# Proteome of weakly motile Escherichia coli K-12 NCM3722-derived cells with wild-type ClpX (1 to 343 of 2063)

These are whole-cell lysates of a weakly motile Escherichia coli K-12 strain derived from NCM3722 that carries wild-type ClpX. The cells were grown in a defined minimal medium with glucose, ammonium chloride and casamino acids, and harvested in early exponential phase. This strain is the starting point from which hypermotile mutants were evolved on soft agar.

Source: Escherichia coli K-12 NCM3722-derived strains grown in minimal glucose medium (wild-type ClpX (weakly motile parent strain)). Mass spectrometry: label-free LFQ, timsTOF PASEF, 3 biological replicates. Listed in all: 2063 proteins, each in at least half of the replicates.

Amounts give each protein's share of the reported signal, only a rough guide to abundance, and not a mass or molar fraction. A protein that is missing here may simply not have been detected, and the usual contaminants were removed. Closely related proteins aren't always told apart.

Rank,Gene name,Description,Amount (%)
1,AA953_RS03700(tufB),elongation factor Tu,3
2,AA953_RS00335(fusA),elongation factor G,2.1
3,AA953_RS10980(rpsA),30S ribosomal protein S1,1.4
4,AA953_RS15565(gapA),glyceraldehyde-3-phosphate dehydrogenase,1.1
5,AA953_RS03740(rpoC),DNA-directed RNA polymerase subunit beta,0.99
6,AA953_RS03735(rpoB),DNA-directed RNA polymerase subunit beta,0.99
7,AA953_RS06050(dnaK),hypothetical protein HMPREF1608_03851,0.96
8,AA953_RS06555(aceE),pyruvate dehydrogenase E1 component,0.92
9,icd,Isocitrate dehydrogenase [NADP],0.91
10,AA953_RS02430(atpD),ATP synthase subunit beta,0.83
11,purL,Phosphoribosylformylglycinamidine synthase,0.77
12,AA953_RS12825(trpB),tryptophan synthase subunit beta,0.75
13,acnB,Aconitate hydratase B,0.74
14,AA953_RS21405(pgk),phosphoglycerate kinase,0.73
15,AA953_RS19495(glyA),serine hydroxymethyltransferase,0.71
16,AA953_RS06565(lpd),Dihydrolipoamide dehydrogenase,0.69
17,AA953_RS06835(tsf),putative uncharacterized protein,0.67
18,AA953_RS03720(rplA),50S ribosomal protein L1,0.64
19,AA953_RS18790(cysK),cysteine synthase,0.63
20,AA953_RS21400(fbaA),class II fructose-bisphosphate aldolase,0.62
21,AA953_RS00175(rplE),50S ribosomal protein L5,0.61
22,AA953_RS02440(atpA),Hypothetical protein c4661,0.59
23,AA953_RS00340(rpsG),30S ribosomal protein S7,0.59
24,trpGD,Bifunctional protein TrpGD,0.59
25,AA953_RS00150(rpsE),hypothetical protein BX47_23055,0.59
26,AA953_RS08180(tig),trigger factor,0.56
27,AA953_RS06830(rpsB),30S ribosomal protein S2,0.56
28,AA953_RS12820(trpA),tryptophan synthase subunit alpha,0.56
29,trpE,Anthranilate synthase component 1,0.55
30,AA953_RS00110(rpoA),DNA-directed RNA polymerase subunit alpha,0.55
31,AA953_RS12720(adhE),bifunctional acetaldehyde-CoA/alcohol dehydrogenase,0.54
32,aceF,Dihydrolipoyllysine-residue acetyltransferase component of pyruvate dehydrogenase complex,0.53
33,AA953_RS23000(mdh),malate dehydrogenase,0.53
34,AA953_RS00115(rpsD),30S ribosomal protein S4,0.52
35,AA953_RS09665(sucA),2-oxoglutarate dehydrogenase subunit E1,0.52
36,AA953_RS00125(rpsM),30S ribosomal protein S13,0.52
37,AA953_RS00210(rplV),Hypothetical protein c4081,0.52
38,carB,Carbamoyl phosphate synthase large chain,0.47
39,pflB,Formate acetyltransferase 1,0.45
40,AA953_RS04760(purA),adenylosuccinate synthetase,0.45
41,ptsI,Phosphoenolpyruvate-protein phosphotransferase,0.43
42,AA953_RS00220(rplB),50S ribosomal protein L2,0.42
43,AA953_RS19275(guaA),GMP synthetase,0.42
44,AA953_RS00160(rplF),"50S ribosomal protein L6, partial",0.4
45,AA953_RS03835(purH),bifunctional phosphoribosylaminoimidazolecarboxamide formyltransferase/inosine monophosphate cyclohydrolase,0.39
46,AA953_RS21295(gcvP),"glycine dehydrogenase (aminomethyl-transferring), partial",0.37
47,AA953_RS22665(infB),translation initiation factor IF-2,0.37
48,AA953_RS09060(ahpC),alkyl hydroperoxide reductase subunit C,0.37
49,AA953_RS20230(alaS),alanine--tRNA ligase,0.37
50,tktA,Transketolase 1,0.36
51,valS,Valine--tRNA ligase,0.35
52,AA953_RS00180(rplX),50S ribosomal protein L24,0.34
53,AA953_RS15025(pykF),Pyruvate kinase,0.34
54,AA953_RS16875(gnd),6-phosphogluconate dehydrogenase decarboxylating,0.34
55,AA953_RS03120(glnA),glutamine synthetase,0.32
56,AA953_RS12990(fabI),enoyl-ACP reductase,0.31
57,AA953_RS19230(purM),"Chain A, X-Ray Crystal Structure Of Aminoimidazole Ribonucleotide Synthetase (Purm), From The E. Coli Purine Biosynthetic Pathway, At 2.5 A Resolution",0.3
58,AA953_RS00235(rplC),50S ribosomal protein L3,0.3
59,AA953_RS03725(rplJ),50S ribosomal protein L10,0.3
60,AA953_RS06140(carA),carbamoyl-phosphate synthase small subunit,0.3
61,AA953_RS09650(sdhA),succinate dehydrogenase,0.3
62,AA953_RS12535(prs),"ribose-phosphate pyrophosphokinase, partial",0.29
63,AA953_RS19800(rplS),50S ribosomal protein L19,0.29
64,glmS,Glutamine--fructose-6-phosphate aminotransferase [isomerizing],0.29
65,AA953_RS13175(tpx),2-Cys peroxiredoxin,0.29
66,sodA,Superoxide dismutase [Mn],0.29
67,AA953_RS12830(trpC),bifunctional indole-3-glycerol phosphate synthase/phosphoribosylanthranilate isomerase,0.29
68,AA953_RS04880(rpsF),30S ribosomal protein S6,0.28
69,ompC,Outer membrane porin C,0.28
70,AA953_RS01500(glyS),glycine--tRNA ligase subunit beta,0.28
71,AA953_RS09670(sucB),dihydrolipoamide succinyltransferase component (E2),0.28
72,AA953_RS19815(rpsP),30S ribosomal protein S16,0.28
73,AA953_RS03130(typA),"Chain A, Crystal Structure Of Escherichia Coli Gtpase Bipa/typa Complexed With Ppgpp",0.28
74,AA953_RS17590(rplY),putative uncharacterized protein,0.27
75,AA953_RS19110(purC),phosphoribosylaminoimidazolesuccinocarboxamide synthase,0.27
76,AA953_RS09675(sucC),succinyl-CoA synthetase subunit beta,0.27
77,AA953_RS18185(pta),putative uncharacterized protein,0.27
78,AA953_RS21230(lysS),lysine--tRNA ligase,0.27
79,AA953_RS06960(proS),proline--tRNA ligase,0.27
80,AA953_RS02680(rho),transcription termination factor Rho,0.26
81,AA953_RS23485(AA953_RS23485),hypothetical protein,0.26
82,AA953_RS09680(sucD),succinyl-CoA ligase subunit alpha,0.26
83,AA953_RS06100(ileS),isoleucine--tRNA ligase,0.26
84,AA953_RS00185(rplN),Hypothetical protein c4074,0.26
85,rne,Ribonuclease E,0.26
86,AA953_RS22645(pnp),polynucleotide phosphorylase,0.26
87,AA953_RS06025(talB),transaldolase 1,0.25
88,AA953_RS12700(hns),transcriptional regulator,0.25
89,AA953_RS21480(metK),S-adenosylmethionine synthase,0.25
90,AA953_RS00660(pck),phosphoenolpyruvate carboxykinase (ATP),0.25
91,AA953_RS03385(tpiA),triosephosphate isomerase,0.24
92,AA953_RS08765(nmpC),porin,0.24
93,AA953_RS10865(trxB),thioredoxin reductase,0.24
94,AA953_RS11940(fabD),malonyl CoA-ACP transacylase,0.24
95,putA,Bifunctional protein PutA,0.24
96,pepD,Cytosol non-specific dipeptidase,0.24
97,AA953_RS05920(ettA),"Chain D, Etta Binds To Ribosome Exit Site And Regulates Translation By Restricting Ribosome And Trna Dynamics",0.23
98,AA953_RS15245(infC),translation initiation factor IF-3,0.23
99,AA953_RS10890(serS),serine--tRNA ligase,0.22
100,AA953_RS22975(rplM),50S ribosomal protein L13,0.22
101,nuoG,NADH-quinone oxidoreductase subunit G,0.22
102,AA953_RS14920(sodB),superoxide dismutase,0.22
103,AA953_RS06815(dapD),"2,3,4,5-tetrahydropyridine-2,6-dicarboxylate N-succinyltransferase",0.22
104,AA953_RS08365(htpG),molecular chaperone HtpG,0.22
105,AA953_RS09245(leuS),leucine--tRNA ligase,0.22
106,AA953_RS04895(rplI),Hypothetical protein c5293,0.22
107,purD,Phosphoribosylamine--glycine ligase,0.22
108,AA953_RS09825(gpmA),"phosphoglyceromutase, partial",0.21
109,AA953_RS03940(pgi),glucosephosphate isomerase,0.21
110,AA953_RS11080(asnS),asparaginyl- tRNA synthetase,0.21
111,AA953_RS03470(rpmE),50S ribosomal protein L31,0.21
112,AA953_RS19330(ndk),nucleoside-diphosphate kinase,0.21
113,AA953_RS15250(thrS),threonine--tRNA ligase,0.21
114,AA953_RS14690(fumA),"fumarate hydratase class I, aerobic",0.21
115,AA953_RS03730(rplL),hypothetical protein EcE24377A_4526,0.21
116,AA953_RS21340(serA),D-3-phosphoglycerate dehydrogenase,0.21
117,AA953_RS03575(ppc),phosphoenolpyruvate carboxylase,0.21
118,aspC,Aspartate aminotransferase,0.21
119,AA953_RS00165(rpsH),Hypothetical protein c4069,0.2
120,AA953_RS08195(lon),DNA-binding protein,0.2
121,AA953_RS06760(hemL),"glutamate-1-semialdehyde 2,1-aminomutase",0.2
122,AA953_RS02260(gyrB),DNA gyrase subunit B,0.2
123,AA953_RS16045(aspS),aspartyl-tRNA synthetase,0.2
124,AA953_RS17215(metG),methionine--tRNA ligase,0.19
125,AA953_RS18260(purF),amidophosphoribosyltransferase,0.19
126,AA953_RS19390(iscS),cysteine desulfurase,0.19
127,speA,Biosynthetic arginine decarboxylase,0.19
128,AA953_RS00200(rplP),Hypothetical protein c4078,0.19
129,AA953_RS00240(rpsJ),30S ribosomal protein S10,0.19
130,AA953_RS22670(nusA),transcription termination protein NusA,0.18
131,AA953_RS03805(hupA),DNA-binding protein HU-alpha,0.18
132,AA953_RS12730(oppA),periplasmic oligopeptide-binding protein,0.18
133,AA953_RS05010(ppa),inorganic pyrophosphatase,0.18
134,pheT,Phenylalanine--tRNA ligase beta subunit,0.18
135,AA953_RS15805(cspC),cold-shock protein CspC,0.18
136,AA953_RS00230(rplD),50S ribosomal protein L4,0.18
137,AA953_RS03775(thiC),phosphomethylpyrimidine synthase,0.18
138,AA953_RS19735(clpB),heat shock protein [imported],0.18
139,thrA,Bifunctional aspartokinase/homoserine dehydrogenase 1,0.18
140,gltB,Glutamate synthase [NADPH] large chain,0.17
141,sdhB,Succinate dehydrogenase iron-sulfur subunit,0.17
142,nrdA,Ribonucleoside-diphosphate reductase 1 subunit alpha,0.17
143,AA953_RS14825(tyrS),tyrosine--tRNA ligase,0.17
144,accC,Biotin carboxylase,0.17
145,AA953_RS10960(serC),3-phosphoserine/phosphohydroxythreonine aminotransferase,0.17
146,metQ,D-methionine-binding lipoprotein MetQ,0.17
147,AA953_RS06475(secA),preprotein translocase subunit SecA,0.17
148,AA953_RS00140(rplO),50S ribosomal protein L15,0.17
149,AA953_RS15955(purT),phosphoribosylglycinamide formyltransferase 2,0.17
150,AA953_RS00195(rpmC),50S ribosomal protein L29,0.17
151,AA953_RS21305(gcvT),aminomethyltransferase,0.16
152,AA953_RS20660(pyrG),CTP synthase,0.16
153,WP_001384057.1,NADH-quinone oxidoreductase subunit C/D,0.16
154,AA953_RS20575(cysI),sulfite reductase subunit beta,0.16
155,AA953_RS12140(purB),adenylosuccinate lyase,0.16
156,AA953_RS11955(fabF),"beta-ketoacyl-acyl-carrier-protein synthase II, partial",0.15
157,gpmI,"2,3-bisphosphoglycerate-independent phosphoglycerate mutase",0.15
158,AA953_RS08370(adk),adenylate kinase,0.15
159,AA953_RS02670(trxA),hypothetical protein UTI89_C4336,0.15
160,thrC,Threonine synthase,0.15
161,AA953_RS20145(proX),glycine/betaine ABC transporter substrate-binding protein,0.15
162,AA953_RS17835(gyrA),DNA gyrase subunit A,0.15
163,AA953_RS20095(stpA),DNA-binding protein,0.15
164,AA953_RS09410(glnS),glutaminyl-tRNA synthetase,0.14
165,AA953_RS06845(frr),ribosome recycling factor,0.14
166,AA953_RS00120(rpsK),30S ribosomal protein S11,0.14
167,AA953_RS22715(hflB),ATP-binding protein,0.14
168,trpS,Tryptophan--tRNA ligase,0.14
169,AA953_RS19135(bcp),peroxiredoxin,0.14
170,AA953_RS18710(gltX),glutamyl-tRNA synthetase,0.14
171,cysJ,Sulfite reductase [NADPH] flavoprotein alpha-component,0.14
172,AA953_RS22635(deaD),DEAD/DEAH box helicase,0.14
173,AA953_RS18315(fabB),3-oxoacyl-ACP synthase I,0.14
174,ppsA,Phosphoenolpyruvate synthase,0.14
175,AA953_RS00170(rpsN),30S ribosomal protein S14,0.14
176,AA953_RS06710(dksA),RNA polymerase-binding transcription factor,0.13
177,AA953_RS22965(sspA),stringent starvation protein A,0.13
178,pepN,Aminopeptidase N,0.13
179,AA953_RS12575(kdsA),2-dehydro-3-deoxyphosphooctonate aldolase,0.13
180,AA953_RS09440(fldA),flavodoxin-1,0.13
181,AA953_RS20180(luxS),S-ribosylhomocysteine lyase,0.13
182,AA953_RS19125(dapA),4-hydroxy-tetrahydrodipicolinate synthase,0.13
183,topA,DNA topoisomerase 1,0.13
184,AA953_RS10475(ompX),membrane protein,0.13
185,dppA,Dipeptide-binding protein,0.13
186,prlC,Oligopeptidase A,0.13
187,AA953_RS08190(clpX),ATP-dependent Clp protease ATP-binding subunit ClpX,0.12
188,AA953_RS02435(atpG),ATP F0F1 synthase subunit gamma,0.12
189,AA953_RS06885(fabZ),,0.12
190,AA953_RS00190(rpsQ),30S ribosomal protein S17,0.12
191,AA953_RS20515(cysN),sulfate adenylyltransferase,0.12
192,AA953_RS02425(atpC),hypothetical protein EcE24377A_4248,0.12
193,AA953_RS23070(mreB),rod shape-determining protein,0.12
194,ndh,Type II NADH:quinone oxidoreductase,0.12
195,AA953_RS09425(fur),transcriptional repressor,0.12
196,AA953_RS01825(rfaD),ADP-L-glycero-D-mannoheptose-6-epimerase,0.12
197,AA953_RS04600(efp),elongation factor P,0.12
198,AA953_RS08185(clpP),ATP-dependent Clp protease proteolytic subunit,0.12
199,AA953_RS09335(miaB),tRNA-2-methylthio-N(6)-dimethylallyladenosine synthase,0.12
200,AA953_RS22650(rpsO),30S ribosomal protein S15,0.12
201,yncE,Uncharacterized protein YncE,0.12
202,AA953_RS19310(hisS),histidyl-tRNA synthetase,0.11
203,fkpA,FKBP-type peptidyl-prolyl cis-trans isomerase FkpA,0.11
204,AA953_RS12515(ychF),GTP-binding protein YchF,0.11
205,AA953_RS05970(arcA),DNA-binding response regulator,0.11
206,AA953_RS03445(hslU),ATP-dependent protease ATPase subunit HslU,0.11
207,AA953_RS19835(grpE),nucleotide exchange factor GrpE,0.11
208,AA953_RS08205(ppiD),peptidyl-prolyl cis-trans isomerase,0.11
209,AA953_RS08310(acrA),multidrug transporter,0.11
210,AA953_RS15855(proQ),prop expression regulator,0.11
211,nuoF,NADH-quinone oxidoreductase subunit F,0.11
212,AA953_RS05175(pepA),cytosol aminopeptidase,0.11
213,AA953_RS16765(yeeX),UPF0265 family protein,0.11
214,AA953_RS06870(bamA),outer membrane protein assembly factor BamA,0.11
215,ahpF,Alkyl hydroperoxide reductase subunit F,0.11
216,AA953_RS03715(rplK),hypothetical protein ECCG_04537,0.11
217,AA953_RS18795(ptsH),phosphocarrier protein HPr,0.11
218,polA,DNA polymerase I,0.11
219,AA953_RS08620(cysS),cysteinyl-tRNA synthetase,0.1
220,AA953_RS12695(galU),UTP--glucose-1-phosphate uridylyltransferase,0.1
221,AA953_RS00215(rpsS),30S ribosomal protein S19,0.1
222,AA953_RS00380(slyD),"GTG start codon, orf159",0.1
223,AA953_RS08125(yajQ),nucleotide-binding protein,0.1
224,maeB,NADP-dependent malic enzyme,0.1
225,AA953_RS18165(yfbU),UPF0304 family protein,0.1
226,ppiB,Peptidyl-prolyl cis-trans isomerase B,0.1
227,AA953_RS19355(pepB),peptidase B,0.099
228,AA953_RS08155(cyoA),cytochrome ubiquinol oxidase subunit II,0.098
229,yhgF,Protein YhgF,0.098
230,AA953_RS05035(fbp),"fructose 1,6-bisphosphatase",0.098
231,AA953_RS06585(speD),S-adenosylmethionine decarboxylase proenzyme,0.098
232,AA953_RS00715(nfuA),Fe/S biogenesis protein NfuA,0.097
233,AA953_RS00105(rplQ),50S ribosomal protein L17,0.097
234,AA953_RS09820(aroG),phospho-2-dehydro-3-deoxyheptonate aldolase Phe-sensitive,0.096
235,AA953_RS04890(rpsR),30S ribosomal protein S18,0.096
236,AA953_RS06615(can),carbonic anhydrase,0.096
237,AA953_RS06825(map),methionine aminopeptidase,0.095
238,AA953_RS00805(asd),aspartate-semialdehyde dehydrogenase,0.095
239,AA953_RS02640(ilvC),ketol-acid reductoisomerase,0.094
240,AA953_RS04575(groES),Hypothetical protein c5225,0.094
241,pgm,Phosphoglucomutase,0.093
242,AA953_RS12365(minD),septum site-determining protein MinD,0.093
243,AA953_RS22970(rpsI),30S ribosomal protein S9,0.092
244,AA953_RS03710(nusG),transcription termination/antitermination protein NusG,0.092
245,AA953_RS06250(surA),chaperone SurA,0.091
246,codA,Cytosine deaminase,0.09
247,AA953_RS15225(pheS),phenylalanine--tRNA ligase subunit alpha,0.09
248,AA953_RS16095(argS),"Chain A, Crystal Structure Of E.coli Arginyl-trna Synthetase And Ligand Binding Studies Revealed Key Residues In Arginine Recognition",0.089
249,AA953_RS07200(crl),sigma factor-binding protein Crl,0.089
250,AA953_RS03610(sthA),soluble pyridine nucleotide transhydrogenase,0.089
251,AA953_RS04745(hflK),protease modulator HflK,0.088
252,AA953_RS09195(dacA),D-alanyl-D-alanine carboxypeptidase,0.088
253,asnB,Asparagine synthetase B [glutamine-hydrolyzing],0.088
254,AA953_RS07760(frmA),S-(hydroxymethyl)glutathione dehydrogenase,0.087
255,AA953_RS05880(deoD),purine-nucleoside phosphorylase,0.086
256,nfsB,Oxygen-insensitive NAD(P)H nitroreductase,0.086
257,AA953_RS01130(uspA),universal stress protein A,0.086
258,AA953_RS15970(zwf),glucose-6-phosphate 1-dehydrogenase,0.085
259,AA953_RS14935(purR),PurR family transcriptional regulator,0.085
260,AA953_RS00155(rplR),50S ribosomal protein L18,0.084
261,AA953_RS10465(dps),DNA starvation/stationary phase protection protein,0.084
262,AA953_RS02450(atpF),ATP F0F1 synthase subunit B,0.084
263,AA953_RS12980(rnb),exoribonuclease II,0.084
264,AA953_RS15770(manX),PTS mannose transporter subunit IIAB,0.084
265,purU,Formyltetrahydrofolate deformylase,0.084
266,AA953_RS21585(yggX),Fe(2+)-trafficking protein,0.083
267,AA953_RS22170(rpoD),RNA polymerase sigma factor RpoD,0.083
268,AA953_RS20245(recA),DNA recombination/repair protein RecA,0.082
269,AA953_RS06505(guaC),guanosine monophosphate reductase,0.082
270,AA953_RS08785(borD),lipoprotein bor,0.082
271,yeaD,Putative glucose-6-phosphate 1-epimerase,0.082
272,mfd,Transcription-repair-coupling factor,0.08
273,AA953_RS11925(rpmF),50S ribosomal protein L32,0.08
274,AA953_RS01155(gor),glutathione reductase,0.08
275,AA953_RS11045(mukB),cell division protein MukB,0.079
276,AA953_RS20520(cysD),sulfate adenylyltransferase subunit 2,0.079
277,AA953_RS20165(mprA),transcriptional regulator,0.079
278,tolC,Outer membrane protein TolC,0.079
279,AA953_RS02490(asnA),asparagine synthetase A,0.079
280,AA953_RS03370(pfkA),ATP-dependent 6-phosphofructokinase,0.078
281,AA953_RS09170(lipA),lipoyl synthase,0.078
282,AA953_RS00345(rpsL),Hypothetical protein c4115,0.078
283,AA953_RS01910(rpmG),50S ribosomal protein L33,0.078
284,AA953_RS03250(fdoG),formate dehydrogenase-O major subunit,0.078
285,AA953_RS19600(lepA),elongation factor 4,0.078
286,AA953_RS11935(fabH),3-oxoacyl-ACP synthase III,0.077
287,AA953_RS12095(potD),spermidine/putrescine-binding periplasmic protein,0.077
288,AA953_RS15985(pykA),pyruvate kinase,0.077
289,AA953_RS00430(crp),cAMP-activated global transcriptional regulator CRP,0.077
290,AA953_RS02445(atpH),ATP synthase subunit delta,0.076
291,AA953_RS19225(upp),uracil phosphoribosyltransferase,0.076
292,AA953_RS08605(purE),N5-carboxyaminoimidazole ribonucleotide mutase,0.076
293,AA953_RS22705(glmM),phosphoglucosamine mutase,0.076
294,aldA,Lactaldehyde dehydrogenase,0.075
295,AA953_RS02620(ilvE),branched chain amino acid aminotransferase,0.074
296,AA953_RS06785(mtn),5-methylthioadenosine/S-adenosylhomocysteine nucleosidase,0.074
297,AA953_RS10505(ybiT),ABC transporter ATP-binding protein,0.074
298,acrB,Multidrug efflux pump subunit AcrB,0.074
299,ydgA,Protein YdgA,0.074
300,AA953_RS22160(rpsU),30S ribosomal protein S21,0.074
301,AA953_RS10845(infA),translation initiation factor IF-1,0.074
302,AA953_RS03755(thiG),thiazole synthase,0.073
303,AA953_RS11075(ompF),outer membrane protein F,0.073
304,AA953_RS22730(greA),transcription elongation factor GreA,0.073
305,metH,Methionine synthase,0.073
306,AA953_RS12920(acnA),aconitate hydratase,0.072
307,AA953_RS04510(lysU),"lysine tRNA synthetase, inducible",0.072
308,AA953_RS18300(pdxB),erythronate-4-phosphate dehydrogenase,0.072
309,trhP,tRNA hydroxylation protein P,0.072
310,AA953_RS03505(katG),catalase/peroxidase HPI,0.071
311,AA953_RS15355(nadE),NAD(+) synthetase,0.071
312,AA953_RS18280(accD),acetyl-CoA carboxylase subunit beta,0.071
313,AA953_RS06655(panB),3-methyl-2-oxobutanoate hydroxymethyltransferase,0.071
314,phoP,Transcriptional regulatory protein PhoP,0.071
315,AA953_RS06875(skp),molecular chaperone,0.07
316,AA953_RS13470(pfo),pyruvate-flavodoxin oxidoreductase,0.07
317,AA953_RS08070(ribH),"6,7-dimethyl-8-ribityllumazine synthase",0.07
318,ydiJ,D-2-hydroxyglutarate dehydrogenase,0.069
319,cysP,Thiosulfate-binding protein,0.068
320,AA953_RS00460(ppiA),"Chain A, Three-Dimensional Solution Structure Of Escherichia Coli Periplasmic Cyclophilin",0.068
321,AA953_RS02665(rhlB),"ATP-dependent RNA helicase RhlB, partial",0.068
322,AA953_RS01775(secB),protein-export protein SecB,0.068
323,AA953_RS02625(ilvD),dihydroxy-acid dehydratase,0.068
324,AA953_RS16015(ruvB),Holliday junction DNA helicase RuvB,0.068
325,AA953_RS19385(iscU),iron-sulfur cluster scaffold-like protein,0.068
326,AA953_RS08030(secD),preprotein translocase subunit SecD,0.067
327,AA953_RS22875(arcB),hybrid sensor histidine kinase/response regulator,0.067
328,AA953_RS05825(prfC),peptide chain release factor 3 (RF-3),0.067
329,AA953_RS16340(fliC),flagellin,0.067
330,AA953_RS13995(maeA),malate dehydrogenase,0.066
331,AA953_RS11945(fabG),beta-ketoacyl-ACP reductase,0.066
332,udp,Uridine phosphorylase,0.065
333,AA953_RS19370(hscA),molecular chaperone HscA,0.065
334,AA953_RS22985(yhcB),hypothetical protein P12B_c3345,0.064
335,AA953_RS20570(cysH),phosphoadenosine phosphosulfate reductase,0.064
336,AA953_RS09745(tolB),protein TolB,0.064
337,AA953_RS06795(degP),"Chain A, Cryo-Em Structure Of Degp12OMP",0.064
338,AA953_RS02920(metE),5-methyltetrahydropteroyltriglutamate--homocysteine methyltransferase,0.064
339,AA953_RS19660(grcA),autonomous glycyl radical cofactor GrcA,0.064
340,AA953_RS16325(fliY),cystine transporter subunit,0.063
341,AA953_RS01915(rpmB),50S ribosomal protein L28,0.063
342,AA953_RS17860(nrdB),ribonucleoside-diphosphate reductase 1 subunit beta,0.063
343,ydfG,NADP-dependent 3-hydroxy acid dehydrogenase YdfG,0.063

Translation factors (EF-Tu, EF-G), ribosomal proteins, RNA polymerase and glycolytic and TCA-cycle enzymes lead the list, as expected for fast-growing E. coli. The tryptophan biosynthesis enzymes TrpA, TrpB, TrpE and TrpGD rank high, consistent with a medium whose casamino acids lack tryptophan, which acid hydrolysis destroys. Some entries carry uninformative database descriptions such as 'hypothetical protein', but their gene names (dnaK, atpA, rpsE, rplV, tsf) identify them. Values are each protein's share of the total measured signal, not absolute amounts.